Enrichment of proteins in Elo3-isolated ER membranes relative to whole-cell lysate in Saccharomyces cerevisiae [1-495 of 2477]

Yeast cells expressing the ER fatty acid elongase Elo3 with a myc-HRV3C-3xFLAG tag were grown in synthetic complete medium. ER membrane vesicles were captured by affinity isolation from crude 100,000 g membranes and compared with whole-cell lysate from the same cells. The comparison shows which proteins are enriched or depleted by the ER purification rather than a biological response.

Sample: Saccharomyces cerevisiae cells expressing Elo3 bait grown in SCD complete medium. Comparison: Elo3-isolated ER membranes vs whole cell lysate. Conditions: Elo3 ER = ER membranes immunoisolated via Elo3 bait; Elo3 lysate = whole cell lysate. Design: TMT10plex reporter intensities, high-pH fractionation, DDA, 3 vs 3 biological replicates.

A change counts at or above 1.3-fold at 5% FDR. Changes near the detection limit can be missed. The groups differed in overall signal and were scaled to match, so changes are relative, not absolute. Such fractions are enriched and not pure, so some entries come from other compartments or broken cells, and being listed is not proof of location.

Of 3014 proteins compared, 1238 were higher and 1239 lower in “Elo3 ER” than in “Elo3 lysate”.

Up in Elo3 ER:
Gene,Protein name,Fold change
SOP4,Protein SOP4,100x
GPC1,Glycerophosphocholine acyltransferase 1,59x
SBH2,Protein transport protein SBH2,57x
MCD4,GPI ethanolamine phosphate transferase 1,57x
PEX31,Peroxisomal membrane protein PEX31,56x
GPI17,GPI transamidase component GPI17,54x
PBN1,Protein PBN1,50x
PMT3,Dolichyl-phosphate-mannose--protein mannosyltransferase 3,47x
LIP1,Ceramide synthase subunit LIP1,44x
SRP102,Signal recognition particle receptor subunit beta,44x
EMC5,ER membrane protein complex subunit 5,42x
SPC2,Signal peptidase complex subunit 2,42x
GET1,Golgi to ER traffic protein 1,42x
ALG7,UDP-N-acetylglucosamine--dolichyl-phosphate N-acetylglucosaminephosphotransferase,41x
SSH1,Sec sixty-one protein homolog,40x
SBH1,Protein transport protein SBH1,40x
SCS7,Ceramide very long chain fatty acid hydroxylase SCS7,39x
FAR10,Factor arrest protein 10,38x
YET3,Endoplasmic reticulum transmembrane protein 3,38x
ILM1,Protein ILM1,38x
PKR1,V-type ATPase assembly factor PKR1,38x
SCS22,Vesicle-associated membrane protein-associated protein SCS22,37x
YJR015W,Uncharacterized endoplasmic reticulum membrane protein YJR015W,37x
EMA19,Efficient mitochondria targeting-associated protein 19,37x
CDS1,Phosphatidate cytidylyltransferase,37x
ERG4,Delta(24(24(1)))-sterol reductase ERG4,36x
SEC12,Guanine nucleotide-exchange factor SEC12,36x
MMM1,Maintenance of mitochondrial morphology protein 1,36x
UIP3,ULP1-interacting protein 3,36x
LAG1,Ceramide synthase LAG1,36x
TED1,Protein TED1,36x
CNE1,Calnexin homolog,35x
CPT1,Cholinephosphotransferase 1,35x
ARE2,Sterol O-acyltransferase 2,35x
EMC4,ER membrane protein complex subunit 4,34x
STT3,Dolichyl-diphosphooligosaccharide--protein glycosyltransferase subunit STT3,34x
OST3,Dolichyl-diphosphooligosaccharide--protein glycosyltransferase subunit 3,34x
YLR036C,Uncharacterized protein YLR036C,34x
SSS1,Protein transport protein SSS1,33x
ERP3,Protein ERP3,33x
PMT6,Dolichyl-phosphate-mannose--protein mannosyltransferase 6,33x
IST2,Increased sodium tolerance protein 2,33x
SEC72,Translocation protein SEC72,33x
AVT4,Vacuolar amino acid transporter 4,33x
SEC66,Translocation protein SEC66,33x
RFT1,Man(5)GlcNAc(2)-PP-dolichol translocation protein RFT1,32x
SEC63,Protein translocation protein SEC63,32x
YND1,Golgi apyrase,32x
MPO1,2-hydroxy-palmitic acid dioxygenase MPO1,32x
EMP24,Endosomal protein P24B,31x
PMT2,Dolichyl-phosphate-mannose--protein mannosyltransferase 2,31x
YDL180W,Uncharacterized membrane protein YDL180W,31x
ERP5,Protein ERP5,31x
PGA3,Plasma membrane-associated coenzyme Q6 reductase PGA3,30x
ERJ5,ER-localized J domain-containing protein 5,30x
PMT7,Probable dolichyl-phosphate-mannose--protein mannosyltransferase 7,30x
ERG3,Delta(7)-sterol 5(6)-desaturase ERG3,30x
FCY2,Purine-cytosine permease FCY2,30x
OSM1,Fumarate reductase 2,30x
EPT1,Choline/ethanolaminephosphotransferase 1,30x
SCT1,Glycerol-3-phosphate O-acyltransferase 1,30x
YNR048W,Phospholipid-transporting ATPase accessory subunit CRF1,29x
PHO88,SRP-independent targeting protein 3,29x
SUR1,Mannosyl phosphorylinositol ceramide synthase SUR1,29x
HRD3,ERAD-associated E3 ubiquitin-protein ligase component HRD3,29x
CSI2,Chitin synthase 3 complex protein CSI2,29x
LCB3,Dihydrosphingosine 1-phosphate phosphatase LCB3,28x
GPI10,GPI mannosyltransferase 3,28x
OST5,Dolichyl-diphosphooligosaccharide--protein glycosyltransferase subunit OST5,28x
YBR096W,Probable thioesterase YBR096W,28x
PMT5,Dolichyl-phosphate-mannose--protein mannosyltransferase 5,28x
IFA38,Very-long-chain 3-oxoacyl-CoA reductase,28x
SHR3,Secretory component protein SHR3,28x
SPF1,Endoplasmic reticulum transmembrane helix translocase,28x
INP54,"Phosphatidylinositol 4,5-bisphosphate 5-phosphatase INP54",28x
PBR1,Uncharacterized oxidoreductase YNL181W,28x
YET2,Endoplasmic reticulum transmembrane protein 2,28x
WBP1,Dolichyl-diphosphooligosaccharide--protein glycosyltransferase subunit WBP1,28x
LCB1,Serine palmitoyltransferase 1,28x
CYB5,Cytochrome b5,28x
ALG12,"Dol-P-Man:Man(7)GlcNAc(2)-PP-Dol alpha-1,6-mannosyltransferase",28x
CHO2,Phosphatidylethanolamine N-methyltransferase,28x
YDR476C,Uncharacterized protein YDR476C,27x
TSC13,Very-long-chain enoyl-CoA reductase,27x
ERP6,Protein ERP6,27x
CAN1,Arginine permease CAN1,27x
FMP27,"Protein FMP27, mitochondrial",27x
TAT2,Tryptophan permease,27x
SVP26,Protein SVP26,27x
SLC1,1-acyl-sn-glycerol-3-phosphate acyltransferase,27x
RTN2,Reticulon-like protein 2,27x
HRD1,ERAD-associated E3 ubiquitin-protein ligase HRD1,27x
YNR021W,UPF0674 endoplasmic reticulum membrane protein YNR021W,27x
BIG1,Protein BIG1,26x
OLE1,Acyl-CoA desaturase 1,26x
GPT2,Glycerol-3-phosphate O-acyltransferase 2,26x
UBX2,UBX domain-containing protein 2,26x
SMF1,Manganese transporter SMF1,26x
SEC61,Protein transport protein SEC61,26x
NEM1,Nuclear envelope morphology protein 1,26x
SLG1,Protein SLG1,26x
CTR1,Copper transport protein CTR1,26x
PHO86,Inorganic phosphate transporter PHO86,26x
GPI12,N-acetylglucosaminyl-phosphatidylinositol de-N-acetylase,26x
MST28,Multicopy suppressor of SEC21 protein 28,26x
ALG11,"GDP-Man:Man(3)GlcNAc(2)-PP-Dol alpha-1,2-mannosyltransferase",25x
SEC62,Translocation protein SEC62,25x
ALG9,"Alpha-1,2-mannosyltransferase ALG9",25x
SUR2,Sphingolipid C4-hydroxylase SUR2,25x
EMC1,ER membrane protein complex subunit 1,25x
ALG2,"Alpha-1,3/1,6-mannosyltransferase ALG2",25x
RTN1,Reticulon-like protein 1,25x
SEY1,Protein SEY1,25x
YET1,Endoplasmic reticulum transmembrane protein 1,25x
NVJ2,Nucleus-vacuole junction protein 2,25x
TYW1,S-adenosyl-L-methionine-dependent tRNA 4-demethylwyosine synthase,25x
LCB2,Serine palmitoyltransferase 2,25x
USE1,Protein transport protein USE1,25x
ERV29,ER-derived vesicles protein ERV29,24x
ELO3,Fatty acid elongase 3,24x
GSF2,Glucose-signaling factor 2,24x
LAC1,Ceramide synthase LAC1,24x
ERG28,Ergosterol biosynthetic protein 28,24x
SCS2,Vesicle-associated membrane protein-associated protein SCS2,24x
ORM1,Protein ORM1,24x
PGA2,Processing of GAS1 and ALP protein 2,24x
GSC2,"1,3-beta-glucan synthase component GSC2",24x
YKL018C-A,Uncharacterized protein YKL018C-A,24x
CWH43,Protein CWH43,24x
EXP1,ER export of PMA1 protein 1,24x
DFG10,Polyprenal reductase,24x
ALG3,"Dol-P-Man:Man(5)GlcNAc(2)-PP-Dol alpha-1,3-mannosyltransferase",24x
ALG5,Dolichyl-phosphate beta-glucosyltransferase,24x
ERV46,ER-derived vesicles protein ERV46,23x
BAP3,Valine amino-acid permease,23x
PMT1,Dolichyl-phosphate-mannose--protein mannosyltransferase 1,23x
YUR1,Probable mannosyltransferase YUR1,23x
YEL043W,Uncharacterized protein YEL043W,23x
CST26,2-acyl-1-lysophosphatidylinositol acyltransferase,23x
LAM5,Membrane-anchored lipid-binding protein LAM5,23x
LNP1,Endoplasmic reticulum junction formation protein lunapark,23x
EMC10,Endoplasmic reticulum membrane protein complex subunit 10,23x
ERP2,Protein ERP2,23x
PMT4,Dolichyl-phosphate-mannose--protein mannosyltransferase 4,23x
VPS70,Vacuolar protein sorting-associated protein 70,23x
FRT1,Protein HPH1,23x
TCB2,Tricalbin-2,23x
ERG29,Ergosterol biosynthesis protein 29,23x
VMA3,V-type proton ATPase subunit c,23x
NSG2,Protein NSG2,23x
SWP1,Dolichyl-diphosphooligosaccharide--protein glycosyltransferase subunit SWP1,22x
GTT3,Glutathione transferase 3,22x
YMR209C,Uncharacterized protein YMR209C,22x
ASI1,ERAD-associated E3 ubiquitin-protein ligase ASI1,22x
ERD2,ER lumen protein-retaining receptor,22x
NNF2,Protein NNF2,22x
SPO7,Sporulation-specific protein SPO7,22x
YOP1,Protein YOP1,22x
YPT11,GTP-binding protein YPT11,22x
YBR126W-A,Uncharacterized protein YBR126W-A,22x
HMG1,3-hydroxy-3-methylglutaryl-coenzyme A reductase 1,22x
GPI13,GPI ethanolamine phosphate transferase 3,22x
YCR061W,Uncharacterized membrane protein YCR061W,22x
ARE1,Sterol O-acyltransferase 1,22x
ALG8,"Dolichyl pyrophosphate Glc1Man9GlcNAc2 alpha-1,3-glucosyltransferase",22x
MNT3,"Alpha-1,3-mannosyltransferase MNT3",22x
GPI16,GPI transamidase component GPI16,22x
ALG6,"Dolichyl pyrophosphate Man9GlcNAc2 alpha-1,3-glucosyltransferase",22x
TPN1,Vitamin B6 transporter TPN1,22x
GUP1,Membrane-bound O-acyltransferase GUP1,22x
MSB2,Signaling mucin MSB2,22x
ERG5,C-22 sterol desaturase ERG5,22x
ZRT1,Zinc-regulated transporter 1,21x
ERV41,ER-derived vesicles protein ERV41,21x
NVJ1,Nucleus-vacuole junction protein 1,21x
EMC2,ER membrane protein complex subunit 2,21x
AIM14,Probable metalloreductase AIM14,21x
YHR078W,Uncharacterized protein YHR078W,21x
AVT5,Vacuolar amino acid transporter 5,21x
SIP3,Membrane-anchored lipid-binding protein SIP3,21x
ALE1,Lysophospholipid acyltransferase,21x
SSM4,ERAD-associated E3 ubiquitin-protein ligase DOA10,21x
YKL100C,Probable intramembrane protease YKL100C,21x
HMG2,3-hydroxy-3-methylglutaryl-coenzyme A reductase 2,21x
PEX3,Peroxisomal biogenesis factor 3,21x
YPR114W,Uncharacterized TLC domain-containing protein YPR114W,21x
TCB1,Tricalbin-1,20x
MNN9,Mannan polymerase complexes subunit MNN9,20x
NUR1,Nuclear rim protein 1,20x
YGL140C,Uncharacterized membrane protein YGL140C,20x
YIF1,Protein transport protein YIF1,20x
DPM1,Dolichol-phosphate mannosyltransferase,20x
KTR6,Mannosyltransferase KTR6,20x
PEX30,Peroxisomal membrane protein PEX30,20x
DFM1,DER1-like family member protein 1,20x
EMC3,ER membrane protein complex subunit 3,20x
ERO1,Endoplasmic oxidoreductin-1,20x
BET1,Protein transport protein BET1,20x
VOA1,V0 assembly protein 1,20x
NTE1,Lysophospholipase NTE1,20x
ZRT2,Zinc-regulated transporter 2,20x
SNL1,HSP70 co-chaperone SNL1,20x
POM152,Nucleoporin POM152,19x
GYP8,GTPase-activating protein GYP8,19x
IKS1,Probable serine/threonine-protein kinase IKS1,19x
AGP1,General amino acid permease AGP1,19x
PHO91,Low-affinity phosphate transporter PHO91,19x
MNR2,Manganese resistance protein MNR2,19x
ICE2,Protein ICE2,19x
SEC20,Protein transport protein SEC20,19x
PTH2,Peptidyl-tRNA hydrolase 2,19x
HLJ1,Protein HLJ1,19x
SED4,Putative guanine nucleotide-exchange factor SED4,19x
HOB2,Protein YPR117W,19x
FUI1,Uridine permease,19x
NDC1,Nucleoporin NDC1,19x
UBC6,Ubiquitin-conjugating enzyme E2 6,19x
DPL1,Sphingosine-1-phosphate lyase,19x
FEN2,Pantothenate transporter FEN2,19x
IZH2,ADIPOR-like receptor IZH2,19x
FEX1,Fluoride export protein 1,18x
KTR7,Probable mannosyltransferase KTR7,18x
LRO1,Phospholipid:diacylglycerol acyltransferase,18x
VTC5,Vacuole transporter chaperone complex subunit 5,18x
TMN2,Transmembrane 9 superfamily member 2,18x
VPH2,Vacuolar ATPase assembly integral membrane protein VPH2,18x
FLC1,Flavin carrier protein 1,18x
PER1,Protein PER1,18x
VHC1,Vacuolar cation-chloride cotransporter 1,18x
SYG1,Protein SYG1,18x
FRE8,Probable ferric reductase transmembrane component 8,18x
MNN11,"Probable alpha-1,6-mannosyltransferase MNN11",18x
YJL193W,Uncharacterized transporter YJL193W,18x
ERP4,Protein ERP4,18x
BPT1,Bile pigment transporter 1,18x
ERV25,Endoplasmic reticulum vesicle protein 25,18x
CDC1,Cell division control protein 1,18x
OST6,Dolichyl-diphosphooligosaccharide--protein glycosyltransferase subunit OST6,18x
YVC1,Calcium channel YVC1,18x
YIP5,Protein YIP5,18x
GAP1,General amino-acid permease GAP1,17x
YLR001C,FAS1 domain-containing protein YLR001C,17x
YCL012C,UPF0357 protein YCL012C,17x
KTR4,Probable mannosyltransferase KTR4,17x
PFA5,Palmitoyltransferase PFA5,17x
TSC10,3-ketodihydrosphingosine reductase TSC10,17x
TCB3,Tricalbin-3,17x

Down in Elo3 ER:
Gene,Name,Fold change
RPS21A,Small ribosomal subunit protein eS21A,200x
THR4,Threonine synthase,57x
GIM3,Prefoldin subunit 4,51x
ALB1,Ribosome biogenesis protein ALB1,43x
EGD1,Nascent polypeptide-associated complex subunit beta-1,40x
ESF2,Pre-rRNA-processing protein ESF2,38x
RPP2B,Large ribosomal subunit protein P2B,32x
RPO26,"DNA-directed RNA polymerases I, II, and III subunit RPABC2",30x
EFB1,Elongation factor 1-beta,29x
IMD4,Inosine-5'-monophosphate dehydrogenase 4,29x
HRI1,Protein HRI1,28x
NHP6A,Non-histone chromosomal protein 6A,28x
ABF2,"ARS-binding factor 2, mitochondrial",26x
PRO2,Gamma-glutamyl phosphate reductase,25x
TPI1,Triosephosphate isomerase,25x
INO1,Inositol-3-phosphate synthase,25x
CRZ1,Transcriptional regulator CRZ1,23x
OYE2,NADPH dehydrogenase 2,23x
DYS1,Deoxyhypusine synthase,22x
NHP6B,Non-histone chromosomal protein 6B,22x
COA6,Cytochrome c oxidase assembly factor 6,22x
HPT1,Hypoxanthine-guanine phosphoribosyltransferase,22x
TMA19,Translationally-controlled tumor protein homolog,21x
NOP16,Nucleolar protein 16,21x
ADO1,Adenosine kinase,21x
YPI1,Type 1 phosphatases regulator YPI1,21x
YSA1,ADP-ribose pyrophosphatase,20x
TRR1,Thioredoxin reductase 1,20x
DDR48,Stress protein DDR48,19x
TPM1,Tropomyosin-1,19x
SBP1,Single-stranded nucleic acid-binding protein,19x
RPC53,DNA-directed RNA polymerase III subunit RPC4,18x
MVD1,Diphosphomevalonate decarboxylase,18x
RPS29A,Small ribosomal subunit protein uS14A,17x
MET6,5-methyltetrahydropteroyltriglutamate--homocysteine methyltransferase,17x
RPS0A,Small ribosomal subunit protein uS2A,17x
AHP1,Peroxiredoxin AHP1,17x
RIB3,"3,4-dihydroxy-2-butanone 4-phosphate synthase",16x
ZEO1,Protein ZEO1,16x
MRP8,Uncharacterized protein MRP8,16x
RPL26B,Large ribosomal subunit protein uL24B,16x
MDH1,"Malate dehydrogenase, mitochondrial",16x
CPR6,Peptidyl-prolyl cis-trans isomerase CPR6,15x
YMR226C,NADP-dependent 3-hydroxy acid dehydrogenase,15x
LSM4,LSM complex subunit LSM4,15x
RPL38,Large ribosomal subunit protein eL38,15x
BNA5,Kynureninase,15x
ERG20,Farnesyl pyrophosphate synthase,14x
STI1,Heat shock protein STI1,14x
SOD2,"Superoxide dismutase [Mn], mitochondrial",14x
YLR257W,Uncharacterized protein YLR257W,14x
ADE8,Phosphoribosylglycinamide formyltransferase,14x
RPL29,Large ribosomal subunit protein eL29,13x
RAD23,UV excision repair protein RAD23,13x
THO1,Protein THO1,13x
GNA1,Glucosamine 6-phosphate N-acetyltransferase,13x
TMA16,Translation machinery-associated protein 16,13x
TDH1,Glyceraldehyde-3-phosphate dehydrogenase 1,12x
ASC1,Small ribosomal subunit protein RACK1,12x
GLC8,Protein GLC8,12x
YPR1,Aldehyde reductase YPR1,12x
RPS16A,Small ribosomal subunit protein uS9A,12x
RPC37,DNA-directed RNA polymerase III subunit RPC5,12x
BNA6,Nicotinate-nucleotide pyrophosphorylase [carboxylating],12x
SOD1,Superoxide dismutase [Cu-Zn],12x
ARG1,Argininosuccinate synthase,12x
POL30,Proliferating cell nuclear antigen,12x
LHP1,La protein homolog,12x
STM1,Suppressor protein STM1,12x
RPB4,DNA-directed RNA polymerase II subunit RPB4,12x
TSA1,Peroxiredoxin TSA1,12x
HSP12,12 kDa heat shock protein,11x
YBL028C,UPF0642 protein YBL028C,11x
SMB1,Small nuclear ribonucleoprotein-associated protein B,11x
RPL30,Large ribosomal subunit protein eL30,11x
CLC1,Clathrin light chain,11x
QRI1,UDP-N-acetylglucosamine pyrophosphorylase,11x
SCD6,Protein SCD6,11x
SHM1,"Serine hydroxymethyltransferase, mitochondrial",11x
RPL35A,Large ribosomal subunit protein uL29A,11x
ARI1,NADPH-dependent aldehyde reductase ARI1,11x
RPC10,"DNA-directed RNA polymerases I, II, and III subunit RPABC4",11x
PGM2,Phosphoglucomutase 2,11x
FSH1,Family of serine hydrolases 1,10x
PGI1,Glucose-6-phosphate isomerase,10x
GLN1,Glutamine synthetase,10x
PET123,Small ribosomal subunit protein mS26,10x
ALA1,"Alanine--tRNA ligase, mitochondrial",10x
DPH5,Diphthine methyl ester synthase,10x
PGK1,Phosphoglycerate kinase,9.9x
ARO3,"Phospho-2-dehydro-3-deoxyheptonate aldolase, phenylalanine-inhibited",9.8x
ADK1,Adenylate kinase,9.8x
TIF3,Eukaryotic translation initiation factor 4B,9.7x
RPL11A,Large ribosomal subunit protein uL5A,9.7x
TIM13,Mitochondrial import inner membrane translocase subunit TIM13,9.6x
HRP1,Nuclear polyadenylated RNA-binding protein 4,9.6x
MGE1,"GrpE protein homolog, mitochondrial",9.5x
CYS3,Cystathionine gamma-lyase,9.4x
PDC1,Pyruvate decarboxylase isozyme 1,9.4x
ADE16,Bifunctional purine biosynthesis protein ADE16,9.3x
CHZ1,Histone H2A.Z-specific chaperone CHZ1,9.2x
THP2,THO complex subunit THP2,9.2x
TRM11,tRNA (guanine(10)-N(2))-methyltransferase,9.2x
GND1,"6-phosphogluconate dehydrogenase, decarboxylating 1",9.2x
FBA1,Fructose-bisphosphate aldolase,9.2x
YNL134C,Uncharacterized protein YNL134C,9.1x
VMA10,V-type proton ATPase subunit G,9x
NHP10,Non-histone protein 10,9x
YAP1,AP-1-like transcription factor YAP1,8.9x
NPL3,Serine/arginine (SR)-type shuttling mRNA binding protein NPL3,8.9x
RPL5,Large ribosomal subunit protein uL18,8.8x
HIS7,Imidazole glycerol phosphate synthase hisHF,8.7x
GIS2,Zinc finger protein GIS2,8.7x
RPA12,DNA-directed RNA polymerase I subunit RPA12,8.7x
SER2,Phosphoserine phosphatase,8.6x
SHM2,"Serine hydroxymethyltransferase, cytosolic",8.5x
IMG2,Large ribosomal subunit protein mL49,8.5x
FRD1,Fumarate reductase 1,8.5x
HSP10,"10 kDa heat shock protein, mitochondrial",8.5x
ADE1,Phosphoribosylaminoimidazole-succinocarboxamide synthase,8.5x
HMO1,High mobility group protein 1,8.4x
DTD1,D-aminoacyl-tRNA deacylase,8.4x
TRM82,tRNA (guanine-N(7)-)-methyltransferase non-catalytic subunit TRM82,8.3x
SGT2,Small glutamine-rich tetratricopeptide repeat-containing protein 2,8.3x
MET13,Methylenetetrahydrofolate reductase 2,8.3x
ARA1,D-arabinose dehydrogenase [NAD(P)+] heavy chain,8.2x
SES1,"Serine--tRNA ligase, cytoplasmic",8.2x
CBF1,Centromere-binding protein 1,8.1x
PSA1,Mannose-1-phosphate guanyltransferase,8.1x
TAE1,Alpha N-terminal protein methyltransferase 1,8.1x
YDL124W,NADPH-dependent alpha-keto amide reductase,8.1x
ZWF1,Glucose-6-phosphate 1-dehydrogenase,8.1x
HOM2,Aspartate-semialdehyde dehydrogenase,8.1x
RPS7A,Small ribosomal subunit protein eS7A,8x
SCP1,Transgelin,8x
RPS29B,Small ribosomal subunit protein uS14B,7.9x
NCL1,Multisite-specific tRNA:(cytosine-C(5))-methyltransferase,7.9x
SEC53,Phosphomannomutase,7.8x
ALD6,"Magnesium-activated aldehyde dehydrogenase, cytosolic",7.8x
ASN2,Asparagine synthetase [glutamine-hydrolyzing] 2,7.8x
RPS7B,Small ribosomal subunit protein eS7B,7.7x
HOM6,Homoserine dehydrogenase,7.7x
URA5,Orotate phosphoribosyltransferase 1,7.7x
DUG1,Cys-Gly metallodipeptidase DUG1,7.7x
GLK1,Glucokinase-1,7.7x
NTF2,Nuclear transport factor 2,7.7x
ILV5,"Ketol-acid reductoisomerase, mitochondrial",7.6x
FCY1,Cytosine deaminase,7.6x
ARO2,Chorismate synthase ARO2,7.6x
YRA2,RNA annealing protein YRA2,7.6x
LSO2,Protein LSO2,7.5x
CPR3,"Peptidyl-prolyl cis-trans isomerase C, mitochondrial",7.5x
EGD2,Nascent polypeptide-associated complex subunit alpha,7.5x
BUG1,Binder of USO1 and GRH1 protein 1,7.5x
YMR315W,Uncharacterized protein YMR315W,7.5x
BMH1,Protein BMH1,7.4x
CUE5,Ubiquitin-binding protein CUE5,7.4x
HSP60,"Heat shock protein 60, mitochondrial",7.4x
TFS1,Carboxypeptidase Y inhibitor,7.4x
BUD20,Bud site selection protein 20,7.3x
RPL6B,Large ribosomal subunit protein eL6B,7.3x
FRS2,Phenylalanine--tRNA ligase alpha subunit,7.3x
RRP9,Ribosomal RNA-processing protein 9,7.3x
RPL25,Large ribosomal subunit protein uL23,7.2x
YML079W,Uncharacterized protein YML079W,7.2x
SAM2,S-adenosylmethionine synthase 2,7.2x
REB1,DNA-binding protein REB1,7.2x
RPL34B,Large ribosomal subunit protein eL34B,7.2x
GUK1,Guanylate kinase,7.2x
EBP2,rRNA-processing protein EBP2,7.1x
TDH2,Glyceraldehyde-3-phosphate dehydrogenase 2,7x
SAH1,Adenosylhomocysteinase,7x
GSH2,Glutathione synthetase GSH2,6.9x
YLR179C,Uncharacterized protein YLR179C,6.9x
GVP36,Protein GVP36,6.9x
CYS4,Cystathionine beta-synthase,6.8x
GRE3,NADPH-dependent aldose reductase GRE3,6.8x
FES1,Hsp70 nucleotide exchange factor FES1,6.8x
SUI1,Eukaryotic translation initiation factor eIF-1,6.8x
DAK1,Dihydroxyacetone kinase 1,6.8x
LSC2,"Succinate--CoA ligase [ADP-forming] subunit beta, mitochondrial",6.7x
ARG3,Ornithine carbamoyltransferase,6.7x
KES1,Oxysterol-binding protein homolog 4,6.7x
ENO1,Enolase 1,6.7x
GPM1,Phosphoglycerate mutase 1,6.7x
RBK1,Ribokinase,6.6x
CNS1,Hsp70/Hsp90 co-chaperone CNS1,6.6x
DUT1,Deoxyuridine 5'-triphosphate nucleotidohydrolase,6.6x
CDC19,Pyruvate kinase 1,6.5x
PAN5,2-dehydropantoate 2-reductase,6.5x
RBL2,Tubulin-specific chaperone A,6.5x
RIB5,Riboflavin synthase,6.5x
HCR1,Eukaryotic translation initiation factor 3 subunit J,6.5x
INH1,"F(1)-ATPase inhibitor IF(1), mitochondrial",6.4x
PPT1,Serine/threonine-protein phosphatase T,6.4x
MRPL1,Large ribosomal subunit protein uL1m,6.4x
CIT1,"Citrate synthase, mitochondrial",6.4x
ESS1,Peptidyl-prolyl cis-trans isomerase ESS1,6.4x
EMI2,Putative glucokinase-2,6.4x
IDI1,Isopentenyl-diphosphate delta-isomerase,6.3x
YER034W,Uncharacterized protein YER034W,6.3x
GDH1,NADP-specific glutamate dehydrogenase 1,6.3x
KRS1,"Lysine--tRNA ligase, cytoplasmic",6.3x
GCV3,"Glycine cleavage system H protein, mitochondrial",6.3x
IPP1,Inorganic pyrophosphatase,6.3x
CUP1-1,Copper metallothionein 1-1,6.3x
MIG1,Regulatory protein MIG1,6.2x
LAP2,Leucine aminopeptidase 2,6.2x
HHO1,Histone H1,6.2x
PUS1,tRNA pseudouridine synthase 1,6.2x
ALD5,"Aldehyde dehydrogenase 5, mitochondrial",6.1x
YBL036C,Pyridoxal phosphate homeostasis protein,6.1x
RTC3,Restriction of telomere capping protein 3,6.1x
ADH1,Alcohol dehydrogenase 1,6.1x
CTT1,Catalase T,6.1x
PWP1,Periodic tryptophan protein 1,6.1x
YFR016C,Uncharacterized protein YFR016C,6x
UTP18,U3 small nucleolar RNA-associated protein 18,6x
YJL068C,S-formylglutathione hydrolase,6x
COF1,Cofilin,6x
ADE17,Bifunctional purine biosynthesis protein ADE17,5.9x
PRE7,Proteasome subunit beta type-6,5.9x
GPP1,Glycerol-1-phosphate phosphohydrolase 1,5.9x
NCB2,Negative cofactor 2 complex subunit beta,5.9x
IMD3,Inosine-5'-monophosphate dehydrogenase 3,5.9x
FRS1,Phenylalanine--tRNA ligase beta subunit,5.8x
ARO8,Aromatic/aminoadipate aminotransferase 1,5.8x
LIA1,Deoxyhypusine hydroxylase,5.7x
RPL32,Large ribosomal subunit protein eL32,5.7x
MDH2,"Malate dehydrogenase, cytoplasmic",5.7x
ENO2,Enolase 2,5.7x
SER1,Phosphoserine aminotransferase,5.7x
ARC1,tRNA-aminoacylation cofactor ARC1,5.7x
RPB8,"DNA-directed RNA polymerases I, II, and III subunit RPABC3",5.7x
ADE6,Phosphoribosylformylglycinamidine synthase,5.6x
POB3,FACT complex subunit POB3,5.6x
GRS1,"Glycine--tRNA ligase 1, mitochondrial",5.6x
ADH6,NADP-dependent alcohol dehydrogenase 6,5.6x
BFR1,Nuclear segregation protein BFR1,5.5x
ETR1,"Enoyl-[acyl-carrier-protein] reductase, mitochondrial",5.5x
MET12,Methylenetetrahydrofolate reductase 1,5.5x
PAB1,"Polyadenylate-binding protein, cytoplasmic and nuclear",5.5x
ACO1,"Aconitate hydratase, mitochondrial",5.5x
PRD1,Saccharolysin,5.5x
TDH3,Glyceraldehyde-3-phosphate dehydrogenase 3,5.5x
RRP4,Exosome complex component RRP4,5.5x
VAS1,"Valine--tRNA ligase, mitochondrial",5.4x

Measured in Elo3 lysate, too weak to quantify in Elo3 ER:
Gene,Protein,Replicates detected
TIF11,Eukaryotic translation initiation factor 1A,3/3

The most enriched proteins are ER membrane residents: Sec61- and Ssh1-translocon subunits (SBH1, SBH2, SSH1), the SRP receptor subunit SRP102, GPI-anchor biosynthesis enzymes (MCD4, GPI17, GPI13), the ceramide synthase subunit LIP1, EMC5 and GET1. The most depleted are soluble cytosolic and nuclear proteins such as triosephosphate isomerase, elongation factor 1-beta, NHP6A/B and ribosomal proteins. Fold values describe enrichment by fractionation, not changes in cellular abundance.